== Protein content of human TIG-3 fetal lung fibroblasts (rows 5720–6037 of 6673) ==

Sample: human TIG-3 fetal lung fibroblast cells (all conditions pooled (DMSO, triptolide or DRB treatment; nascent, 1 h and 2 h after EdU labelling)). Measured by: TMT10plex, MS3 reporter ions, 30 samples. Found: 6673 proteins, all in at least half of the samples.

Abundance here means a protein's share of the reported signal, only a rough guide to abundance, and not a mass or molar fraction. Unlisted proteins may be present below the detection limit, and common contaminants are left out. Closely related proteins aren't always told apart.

Gene name	Protein name	Share (ppm)	Detected in
SETD5	Histone-lysine N-methyltransferase SETD5	3.5	30/30
RNF216	E3 ubiquitin-protein ligase RNF216	3.5	20/30
LYPLAL1	Lysophospholipase-like protein 1	3.5	30/30
DCAF15	DDB1- and CUL4-associated factor 15	3.5	26/30
DDX59	Probable ATP-dependent RNA helicase DDX59	3.5	30/30
B3KW05	cDNA FLJ41838 fis, clone NT2RI3001515, highly similar to G-protein coupled receptor-associated sorting protein 2	3.5	30/30
MLKL	Mixed lineage kinase domain-like protein	3.5	29/30
HTATIP2	Protein HTATIP2	3.5	30/30
NPR2	Atrial natriuretic peptide receptor 2	3.5	30/30
MED29	Mediator of RNA polymerase II transcription subunit 29	3.5	20/30
STON1	Stonin-1	3.5	26/30
Q8WYB3	Beta II spectrin-short isoform	3.5	19/30
BCAT1	Branched-chain-amino-acid aminotransferase, cytosolic	3.5	19/30
IVD	Isovaleryl-CoA dehydrogenase, mitochondrial	3.5	30/30
SGCE	Epsilon-sarcoglycan	3.5	30/30
RWDD4	RWD domain-containing protein 4	3.5	30/30
MCCC2	Methylcrotonoyl-CoA carboxylase beta chain, mitochondrial	3.5	30/30
CREB1	Cyclic AMP-responsive element-binding protein 1	3.5	30/30
HS1BP3	HCLS1-binding protein 3	3.5	29/30
MRPL53	Large ribosomal subunit protein mL53	3.5	27/30
ZBTB17	Zinc finger and BTB domain-containing protein 17	3.5	30/30
STK25	Serine/threonine-protein kinase 25	3.5	27/30
CALHM5	Calcium homeostasis modulator protein 5	3.5	30/30
PTOV1	Prostate tumor-overexpressed gene 1 protein	3.5	30/30
CYTH3	Cytohesin-3	3.5	28/30
SZT2	KICSTOR complex protein SZT2	3.5	30/30
GINS1	DNA replication complex GINS protein PSF1	3.5	30/30
ENTR1	Endosome-associated-trafficking regulator 1	3.5	28/30
GNAQ	Guanine nucleotide-binding protein G(q) subunit alpha	3.5	30/30
KIAA1549	UPF0606 protein KIAA1549	3.5	30/30
GMPR2	GMP reductase 2	3.4	30/30
INO80E	INO80 complex subunit E	3.4	20/30
POLR2I	DNA-directed RNA polymerase II subunit RPB9	3.4	27/30
TMEM263	Transmembrane protein 263	3.4	28/30
TMEM168	Transmembrane protein 168	3.4	30/30
PIAS3	E3 SUMO-protein ligase PIAS3	3.4	30/30
COP1	E3 ubiquitin-protein ligase COP1	3.4	30/30
DGKQ	Diacylglycerol kinase theta	3.4	30/30
ELMOD2	ELMO domain-containing protein 2	3.4	20/30
UGCG	Ceramide glucosyltransferase	3.4	30/30
ALKBH8	tRNA (carboxymethyluridine(34)-5-O)-methyltransferase ALKBH8	3.4	30/30
FAM118B	Protein FAM118B	3.4	25/30
TNFAIP8	Tumor necrosis factor alpha-induced protein 8	3.4	24/30
IFRD1	Interferon-related developmental regulator 1	3.4	20/30
FMN1	Formin-1	3.4	30/30
TTC14	Tetratricopeptide repeat protein 14	3.4	30/30
ARL15	ADP-ribosylation factor-like protein 15	3.4	29/30
DPH6	Diphthine--ammonia ligase	3.4	30/30
DTNB	Dystrobrevin beta	3.4	30/30
SP140L	Nuclear body protein SP140-like protein	3.3	30/30
FNTB	Protein farnesyltransferase subunit beta	3.3	30/30
DCBLD1	Discoidin, CUB and LCCL domain-containing protein 1	3.3	30/30
DDX19B	ATP-dependent RNA helicase DDX19B	3.3	20/30
ATP5ME	ATP synthase F(0) complex subunit e, mitochondrial	3.3	29/30
ZNF814/ZNF587/ZNF417	Zinc finger protein 814	3.3	20/30
ASH1L	Histone-lysine N-methyltransferase ASH1L	3.3	30/30
PYROXD1	Pyridine nucleotide-disulfide oxidoreductase domain-containing protein 1	3.3	30/30
PMVK	Phosphomevalonate kinase	3.3	30/30
MT-CO2	Cytochrome c oxidase subunit 2	3.3	30/30
MIPEP	Mitochondrial intermediate peptidase	3.3	25/30
AAGAB	Alpha- and gamma-adaptin-binding protein p34	3.3	24/30
ZNF697	Zinc finger protein 697	3.3	20/30
CCDC167	Coiled-coil domain-containing protein 167	3.3	27/30
OSBPL10	Oxysterol-binding protein-related protein 10	3.3	23/30
SDSL	Serine dehydratase-like	3.3	28/30
UAP1L1	UDP-N-acetylhexosamine pyrophosphorylase-like protein 1	3.3	30/30
NEGR1	Neuronal growth regulator 1	3.3	30/30
FAM177A1	Protein FAM177A1	3.3	30/30
FBXO21	F-box only protein 21	3.3	30/30
ARNT	Aryl hydrocarbon receptor nuclear translocator	3.3	30/30
VPS54	Vacuolar protein sorting-associated protein 54	3.3	30/30
FOXJ3	Forkhead box protein J3	3.3	29/30
PHKG2	Phosphorylase b kinase gamma catalytic chain, liver/testis isoform	3.3	27/30
CCDC90B	Coiled-coil domain-containing protein 90B, mitochondrial	3.3	30/30
B3KWD0	Exportin-1	3.2	18/30
RDH13	Retinol dehydrogenase 13	3.2	30/30
CDK14/CDK15	Cyclin-dependent kinase 14	3.2	30/30
PDZRN3	E3 ubiquitin-protein ligase PDZRN3	3.2	30/30
BTBD1	BTB/POZ domain-containing protein 1	3.2	30/30
BCKDHB	2-oxoisovalerate dehydrogenase subunit beta, mitochondrial	3.2	30/30
SLC25A17	Peroxisomal membrane protein PMP34	3.2	28/30
POLR2L	DNA-directed RNA polymerases I, II, and III subunit RPABC5	3.2	20/30
ATP6AP2	Renin receptor	3.2	30/30
ZER1	Protein zer-1 homolog	3.2	26/30
DOCK6	Dedicator of cytokinesis protein 6	3.2	30/30
HOXB4	Homeobox protein Hox-B4	3.2	29/30
TECPR1	Tectonin beta-propeller repeat-containing protein 1	3.2	30/30
CBX4	E3 SUMO-protein ligase CBX4	3.2	30/30
MBOAT2	Membrane-bound glycerophospholipid O-acyltransferase 2	3.2	30/30
MTMR12	Myotubularin-related protein 12	3.2	30/30
ITGA7	Integrin alpha-7	3.2	30/30
KLHL21	Kelch-like protein 21	3.2	29/30
ZNF131	Zinc finger protein 131	3.2	30/30
YJU2B	Probable splicing factor YJU2B	3.2	30/30
MRAS	Ras-related protein M-Ras	3.2	25/30
PDCD2L	Programmed cell death protein 2-like	3.2	20/30
PGP	Glycerol-3-phosphate phosphatase	3.2	30/30
SARAF	Store-operated calcium entry-associated regulatory factor	3.1	30/30
GSTM2	Glutathione S-transferase Mu 2	3.1	29/30
DTX2	Probable E3 ubiquitin-protein ligase DTX2	3.1	30/30
SLC44A2	Choline transporter-like protein 2	3.1	30/30
FZR1	Fizzy-related protein homolog	3.1	28/30
RNASEH1	Ribonuclease H1	3.1	30/30
KHNYN	Protein KHNYN	3.1	25/30
POP7	Ribonuclease P protein subunit p20	3.1	20/30
AEBP2	Zinc finger protein AEBP2	3.1	30/30
UBE2A	Ubiquitin-conjugating enzyme E2 A	3.1	30/30
PISD	Phosphatidylserine decarboxylase proenzyme, mitochondrial	3.1	30/30
SV2A	Synaptic vesicle glycoprotein 2A	3.1	30/30
NHEJ1	Non-homologous end-joining factor 1	3.1	30/30
TRO	Trophinin	3.1	30/30
SPRY4	Protein sprouty homolog 4	3.1	20/30
APPBP2	Amyloid protein-binding protein 2	3.1	30/30
ATP5IF1	ATPase inhibitor, mitochondrial	3.1	19/30
CDIPT	CDP-diacylglycerol--inositol 3-phosphatidyltransferase	3.1	27/30
DUS2	tRNA-dihydrouridine(20) synthase [NAD(P)+]-like	3.1	30/30
TBCC	Tubulin-specific chaperone C	3.1	26/30
GID4	Glucose-induced degradation protein 4 homolog	3.1	30/30
SAMD8	Sphingomyelin synthase-related protein 1	3.1	30/30
ZNF430	Zinc finger protein 430	3.1	30/30
MYSM1	Deubiquitinase MYSM1	3.1	30/30
POMT2	Protein O-mannosyl-transferase 2	3.1	30/30
LCOR	Ligand-dependent corepressor	3.1	30/30
NIPSNAP3A/NIPSNAP3B	Protein NipSnap homolog 3A	3	20/30
ZNF277	Zinc finger protein 277	3	26/30
TMEM87A	Transmembrane protein 87A	3	30/30
MSMO1	Methylsterol monooxygenase 1	3	20/30
TOMM22	Mitochondrial import receptor subunit TOM22 homolog	3	30/30
MEX3B/MEX3C	RNA-binding protein MEX3B	3	20/30
PLIN4	Perilipin-4	3	18/30
SREK1IP1	Protein SREK1IP1	3	30/30
SLC8A1	Sodium/calcium exchanger 1	3	30/30
TTI2	TELO2-interacting protein 2	3	30/30
CYB5R4	Cytochrome b5 reductase 4	3	29/30
NDUFAF1	Complex I intermediate-associated protein 30, mitochondrial	3	28/30
PTMA	Prothymosin alpha	3	30/30
ZNF460	Zinc finger protein 460	3	30/30
GRB10	Growth factor receptor-bound protein 10	3	27/30
LACTB2	Endoribonuclease LACTB2	3	30/30
SSU72	RNA polymerase II subunit A C-terminal domain phosphatase SSU72	3	30/30
USP25	Ubiquitin carboxyl-terminal hydrolase 25	3	30/30
NDUFB9	NADH dehydrogenase [ubiquinone] 1 beta subcomplex subunit 9	3	26/30
BCKDHA	2-oxoisovalerate dehydrogenase subunit alpha, mitochondrial	3	20/30
MAGI3	Membrane-associated guanylate kinase, WW and PDZ domain-containing protein 3	3	21/30
CBLB	E3 ubiquitin-protein ligase CBL-B	3	30/30
COX20	Cytochrome c oxidase assembly protein COX20, mitochondrial	3	20/30
CLK2	Dual specificity protein kinase CLK2	3	30/30
ZBTB2	Zinc finger and BTB domain-containing protein 2	3	30/30
ASNSD1	Asparagine synthetase domain-containing protein 1	3	30/30
H3BN98	40S ribosomal protein S15a	3	30/30
RAD54L	DNA repair and recombination protein RAD54-like	3	30/30
SLC39A10	Zinc transporter ZIP10	3	26/30
NDUFA2	NADH dehydrogenase [ubiquinone] 1 alpha subcomplex subunit 2	2.9	20/30
VMA21	Vacuolar ATPase assembly integral membrane protein VMA21	2.9	30/30
PHACTR4	Phosphatase and actin regulator 4	2.9	30/30
STOML1	Stomatin-like protein 1	2.9	30/30
UNC119	Protein unc-119 homolog A	2.9	30/30
DPY19L3	Protein C-mannosyl-transferase DPY19L3	2.9	30/30
ABHD16A	Phosphatidylserine lipase ABHD16A	2.9	30/30
PEX6	Peroxisomal ATPase PEX6	2.9	28/30
ADGRE5	Adhesion G protein-coupled receptor E5	2.9	28/30
LARP1B	La-related protein 1B	2.9	30/30
ZNF316	Zinc finger protein 316	2.9	20/30
MTFR1	Mitochondrial fission regulator 1	2.9	20/30
AMOT	Angiomotin	2.9	24/30
PDP1	[Pyruvate dehydrogenase [acetyl-transferring]]-phosphatase 1, mitochondrial	2.9	20/30
TEX2	Testis-expressed protein 2	2.9	20/30
GALNT3	Polypeptide N-acetylgalactosaminyltransferase 3	2.9	20/30
PIP4K2A	Phosphatidylinositol 5-phosphate 4-kinase type-2 alpha	2.9	28/30
GALK2	N-acetylgalactosamine kinase	2.9	20/30
BCL2L12	Bcl-2-like protein 12	2.9	30/30
ACADSB	Short/branched chain specific acyl-CoA dehydrogenase, mitochondrial	2.9	20/30
TRIM8	E3 ubiquitin-protein ligase TRIM8	2.8	28/30
TMEM38B	Trimeric intracellular cation channel type B	2.8	20/30
WNT5A	Protein Wnt-5a	2.8	30/30
BAZ2B	Bromodomain adjacent to zinc finger domain protein 2B	2.8	30/30
CNOT6L	CCR4-NOT transcription complex subunit 6-like	2.8	30/30
ENTPD4	Ectonucleoside triphosphate diphosphohydrolase 4	2.8	30/30
ATXN7L3B	Ataxin-7-like protein 3B	2.8	30/30
TMEM120B	Transmembrane protein 120B	2.8	30/30
RAD51AP1	RAD51-associated protein 1	2.8	30/30
NR2C1	Nuclear receptor subfamily 2 group C member 1	2.8	26/30
THAP4	Peroxynitrite isomerase THAP4	2.8	28/30
DGAT1	Diacylglycerol O-acyltransferase 1	2.8	30/30
HIBCH	3-hydroxyisobutyryl-CoA hydrolase, mitochondrial	2.8	30/30
ARMCX4	Armadillo repeat-containing X-linked protein 4	2.8	30/30
FRMD8	FERM domain-containing protein 8	2.8	30/30
R3HCC1	R3H and coiled-coil domain-containing protein 1	2.8	20/30
HDHD5	Haloacid dehalogenase-like hydrolase domain-containing 5	2.8	30/30
GRN	Progranulin	2.8	30/30
SEC16B	Protein transport protein Sec16B	2.8	30/30
XYLT1	Xylosyltransferase 1	2.8	20/30
NFATC4	Nuclear factor of activated T-cells, cytoplasmic 4	2.8	29/30
GTF2A1	Transcription initiation factor IIA subunit 1	2.8	30/30
PIGN	GPI ethanolamine phosphate transferase 1	2.8	26/30
RIOK3	Serine/threonine-protein kinase RIO3	2.8	25/30
TMEM167A	Protein kish-A	2.8	19/30
COBLL1	Cordon-bleu protein-like 1	2.8	30/30
HCLS1	Hematopoietic lineage cell-specific protein	2.7	30/30
ITPKA	Inositol-trisphosphate 3-kinase A	2.7	30/30
EAPP	E2F-associated phosphoprotein	2.7	20/30
APOBEC3C	DNA dC->dU-editing enzyme APOBEC-3C	2.7	28/30
SH2B1	SH2B adapter protein 1	2.7	30/30
CYB5R1	NADH-cytochrome b5 reductase 1	2.7	30/30
MAP3K4	Mitogen-activated protein kinase kinase kinase 4	2.7	30/30
KCTD12	BTB/POZ domain-containing protein KCTD12	2.7	30/30
MTRR	Methionine synthase reductase	2.7	20/30
ALDH4A1	Delta-1-pyrroline-5-carboxylate dehydrogenase, mitochondrial	2.7	30/30
CEP44	Centrosomal protein of 44 kDa	2.7	30/30
CNTRL	Centriolin	2.7	30/30
SOX6/SOX5	Transcription factor SOX-6	2.7	20/30
ANXA3	Annexin A3	2.7	29/30
MTG1	Mitochondrial ribosome-associated GTPase 1	2.7	19/30
DPP8	Dipeptidyl peptidase 8	2.7	19/30
GTF2IRD1	General transcription factor II-I repeat domain-containing protein 1	2.7	20/30
BORCS5	BLOC-1-related complex subunit 5	2.7	20/30
SLC26A2	Sulfate transporter	2.7	20/30
DPP3	Dipeptidyl peptidase 3	2.7	30/30
ARHGAP31	Rho GTPase-activating protein 31	2.7	25/30
TTC12	Tetratricopeptide repeat protein 12	2.6	30/30
GLB1	Beta-galactosidase	2.6	27/30
ZNF212/ZNF783/ZNF746	Zinc finger protein 212	2.6	30/30
ARID3B	AT-rich interactive domain-containing protein 3B	2.6	20/30
STK11IP	Serine/threonine-protein kinase 11-interacting protein	2.6	30/30
MANEA	Glycoprotein endo-alpha-1,2-mannosidase	2.6	30/30
MAP4K2	Mitogen-activated protein kinase kinase kinase kinase 2	2.6	26/30
GPT2	Alanine aminotransferase 2	2.6	20/30
IGSF8	Immunoglobulin superfamily member 8	2.6	30/30
RCBTB1	RCC1 and BTB domain-containing protein 1	2.6	29/30
DOLK	Dolichol kinase	2.6	30/30
SHQ1	Protein SHQ1 homolog	2.6	30/30
RTEL1	Regulator of telomere elongation helicase 1	2.6	20/30
ZSCAN21	Zinc finger and SCAN domain-containing protein 21	2.6	20/30
SLC25A46	Mitochondrial outer membrane protein SLC25A46	2.6	30/30
PLCD3	1-phosphatidylinositol 4,5-bisphosphate phosphodiesterase delta-3	2.6	26/30
TOMM40L	Mitochondrial import receptor subunit TOM40B	2.6	30/30
UNG	Uracil-DNA glycosylase	2.6	29/30
DARS2	Aspartate--tRNA ligase, mitochondrial	2.6	27/30
ULK1	Serine/threonine-protein kinase ULK1	2.6	30/30
SKI	Ski oncogene	2.6	30/30
ANO6	Anoctamin-6	2.6	20/30
TAF1C	TATA box-binding protein-associated factor RNA polymerase I subunit C	2.6	30/30
RBP1	Retinol-binding protein 1	2.6	30/30
KLHL12	Kelch-like protein 12	2.6	20/30
PM20D2	Xaa-Arg dipeptidase	2.6	30/30
ZFP36L1	mRNA decay activator protein ZFP36L1	2.6	20/30
MRI1	Methylthioribose-1-phosphate isomerase	2.6	30/30
NCAM2	Neural cell adhesion molecule 2	2.6	30/30
BMP1	Bone morphogenetic protein 1	2.6	30/30
PRXL2B	Prostamide/prostaglandin F synthase	2.6	30/30
ENDOG	Endonuclease G, mitochondrial	2.5	20/30
GIGYF1	GRB10-interacting GYF protein 1	2.5	28/30
EML2	Echinoderm microtubule-associated protein-like 2	2.5	30/30
ETNK1	Ethanolamine kinase 1	2.5	30/30
GEN1	Flap endonuclease GEN homolog 1	2.5	29/30
PIN4	Peptidyl-prolyl cis-trans isomerase NIMA-interacting 4	2.5	23/30
ADGRL2	Adhesion G protein-coupled receptor L2	2.5	27/30
TMEM63B	Mechanosensitive cation channel TMEM63B	2.5	30/30
ACSS2	Acetyl-coenzyme A synthetase, cytoplasmic	2.5	29/30
LOXL4	Lysyl oxidase homolog 4	2.5	30/30
PTP4A2/PTP4A1	Protein tyrosine phosphatase type IVA 2	2.5	20/30
ATG14	Beclin 1-associated autophagy-related key regulator	2.5	20/30
MTFR1L	Mitochondrial fission regulator 1-like	2.5	27/30
AKR1B10	Aldo-keto reductase family 1 member B10	2.5	30/30
POLR3H	DNA-directed RNA polymerase III subunit RPC8	2.5	30/30
KDM2B	Lysine-specific demethylase 2B	2.5	30/30
TTLL5	Tubulin polyglutamylase TTLL5	2.5	30/30
DENND4A	C-myc promoter-binding protein	2.5	20/30
WDR20	WD repeat-containing protein 20	2.5	23/30
ZNF275	Zinc finger protein 275	2.5	23/30
CLOCK	Circadian locomoter output cycles protein kaput	2.5	30/30
SLC19A1	Reduced folate transporter	2.5	29/30
ATF6	Cyclic AMP-dependent transcription factor ATF-6 alpha	2.5	30/30
MT-ND4	NADH-ubiquinone oxidoreductase chain 4	2.5	26/30
NMI	N-myc-interactor	2.5	19/30
CCDC97	Coiled-coil domain-containing protein 97	2.5	27/30
SLC25A40	Mitochondrial glutathione transporter SLC25A40	2.5	25/30
GCDH	Glutaryl-CoA dehydrogenase, mitochondrial	2.5	20/30
ING4	Inhibitor of growth protein 4	2.5	29/30
SERPINE2	Glia-derived nexin	2.4	20/30
ZFP90	Zinc finger protein 90 homolog	2.4	25/30
RBBP8	DNA endonuclease RBBP8	2.4	30/30
BORCS8	BLOC-1-related complex subunit 8	2.4	21/30
YIF1B	Protein YIF1B	2.4	30/30
SLC30A9	Proton-coupled zinc antiporter SLC30A9, mitochondrial	2.4	20/30
HOMER1	Homer protein homolog 1	2.4	20/30
LDAH	Lipid droplet-associated hydrolase	2.4	29/30
TRPT1	tRNA 2'-phosphotransferase 1	2.4	30/30
BMPR1A	Bone morphogenetic protein receptor type-1A	2.4	19/30
WWC3	Protein WWC3	2.4	26/30
CMIP	C-Maf-inducing protein	2.4	20/30
COLGALT2	Procollagen galactosyltransferase 2	2.4	30/30
ING2	Inhibitor of growth protein 2	2.4	30/30
CD276	CD276 antigen	2.4	27/30
MLLT10	Protein AF-10	2.4	26/30
PPP2R2D	Serine/threonine-protein phosphatase 2A 55 kDa regulatory subunit B delta isoform	2.4	30/30
MRTFB	Myocardin-related transcription factor B	2.4	30/30
APBB1	Amyloid beta precursor protein binding family B member 1	2.4	28/30
TAP1	Antigen peptide transporter 1	2.4	26/30
GNB1L	Guanine nucleotide-binding protein subunit beta-like protein 1	2.4	30/30
MAML2	Mastermind-like protein 2	2.4	27/30
SCYL3	Protein-associating with the carboxyl-terminal domain of ezrin	2.4	30/30
PAXX	Protein PAXX	2.4	30/30
LPXN	Leupaxin	2.4	24/30
JPT2	Jupiter microtubule associated homolog 2	2.3	30/30
AP5M1	AP-5 complex subunit mu-1	2.3	28/30
TLE1/TLE2	Transducin-like enhancer protein 1	2.3	30/30
OSGEP	tRNA N6-adenosine threonylcarbamoyltransferase	2.3	23/30
CDC26	Anaphase-promoting complex subunit CDC26	2.3	28/30
ZFX/ZNF711/ZFY	Zinc finger X-chromosomal protein	2.3	20/30
OCC1	Overexpressed in colon carcinoma 1 protein	2.3	28/30
ZNF521/ZNF423	Zinc finger protein 521	2.3	30/30
SHPRH	E3 ubiquitin-protein ligase SHPRH	2.3	20/30
DCUN1D4	DCN1-like protein 4	2.3	29/30
RYBP	RING1 and YY1-binding protein	2.3	30/30
TNFRSF11B	Tumor necrosis factor receptor superfamily member 11B	2.3	30/30
UBN2	Ubinuclein-2	2.3	29/30
DENND4B	DENN domain-containing protein 4B	2.3	20/30